## Cilia- and flagella-associated protein 61 (Cfap61) in Mus musculus

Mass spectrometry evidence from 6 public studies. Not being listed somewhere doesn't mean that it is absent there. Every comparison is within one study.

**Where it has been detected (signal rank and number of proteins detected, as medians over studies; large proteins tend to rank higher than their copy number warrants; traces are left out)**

- sperm | rank 2000 of 4600 (2 studies, 1600 to 2300)
- round spermatids | rank 2700 of 6100 (2 studies, 1500 to 3800)
- testis | rank 3800 of 8400 (1 study)

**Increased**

- round spermatids vs late diplotene spermatocytes — sorted male germ cells from mouse testis — 1.6x (n=3)

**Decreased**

- Mov10l1 conditional knockout vs littermate control — testes of adult mice — 2.8x (n=5)